## Polar metabolites in uninfected human red blood cells kept in parasite culture conditions

Human red blood cells were kept uninfected under the same in vitro conditions used to grow the malaria parasite Plasmodium falciparum, with the DMSO vehicle added for 8 hours. They then served as the control for infected cultures. Polar metabolites were extracted and measured by HILIC mass spectrometry in negative ion mode. Mature red cells have no nucleus or mitochondria, so they rely on glycolysis for energy.

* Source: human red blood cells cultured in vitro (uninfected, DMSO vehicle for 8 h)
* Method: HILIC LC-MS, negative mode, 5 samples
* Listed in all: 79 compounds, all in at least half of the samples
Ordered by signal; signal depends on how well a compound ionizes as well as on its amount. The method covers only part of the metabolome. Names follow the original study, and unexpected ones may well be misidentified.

rank	compound
1	Gluconic acid
2	Lactic acid
3	IMP
4	Hypoxanthine
5	Glutamine
6	Glucose
7	Leucine
8	ATP
9	Isoleucine
10	Glutathione disulfide
11	Glutamic acid
12	Arginine
13	Glutathione
14	Tyrosine
15	Inositol (tentative)
16	Serine
17	myo-Inositol
18	Pyroglutamic acid
19	UDP-glucose
20	Phenylalanine
21	Asparagine
22	NAD+
23	ADP
24	Valine
25	Taurine
26	Aspartic acid
27	Glucose 6-phosphate
28	Alanine
29	Threonine
30	Hexose phosphate
31	4-Hydroxyproline
32	Indoleacrylic acid
33	Methionine
34	Tryptophan
35	Fructose 1,6-bisphosphate
36	2-Oxoglutaric acid
37	Threonic acid
38	Glycerol 3-phosphate
39	Citrulline
40	Mannose 6-phosphate
41	Fructose 6-phosphate
42	Pyridoxine
43	Lysine
44	Indolepyruvic acid
45	NADP+
46	Fumaric acid
47	Carbamoylaspartic acid
48	AMP
49	Sedoheptulose 7-phosphate
50	Ophthalmic acid
51	Pantothenic acid
52	Phosphocreatine
53	Dihydroorotic acid
54	Carnitine
55	Proline
56	cis-Aconitic acid
57	ITP
58	3-Phosphoglyceric acid
59	Ribose 5-phosphate
60	Xylose 5-phosphate
61	UDP-galactose
62	Glyceraldehyde 3-phosphate
63	Ornithine
64	Creatinine
65	6-Phosphogluconic acid
66	Adenine
67	GDP
68	CAR 2:0 (tentative)
69	O-Acetylserine
70	Guanine
71	ADP-ribose
72	N-Acetylaspartic acid
73	N-Acetylalanine (tentative)
74	S-Adenosylhomocysteine (tentative)
75	Uridine
76	N-alpha-Acetyllysine (tentative)
77	Riboflavin (tentative)
78	N-Acetylmethionine
79	CDP (tentative)

Lactate, the end product of red cell glycolysis, ranks near the top. So do IMP and hypoxanthine, products of adenine nucleotide breakdown that build up in red cells held outside the body. Reduced and oxidized glutathione and ATP are also prominent, as expected for erythrocytes.